Title: PAP3 – Probable plastid-lipid-associated protein 3, chloroplastic, Oryza sativa

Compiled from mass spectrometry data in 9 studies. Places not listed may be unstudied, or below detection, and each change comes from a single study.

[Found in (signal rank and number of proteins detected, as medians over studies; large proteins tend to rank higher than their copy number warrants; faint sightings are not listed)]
leaf (Oryza sativa with Magnaporthe oryzae) | #160 of 2300 (1 study)
leaf | #640 of 6200 (7 studies, 190 to 2500)
seedling | #940 of 4200 (1 study)
seed | #2500 of 6000 (1 study)
shoot | #2400 of 4300 (1 study)
shoot (Oryza sativa with Rhizoctonia solani) | #2500 of 4300 (1 study)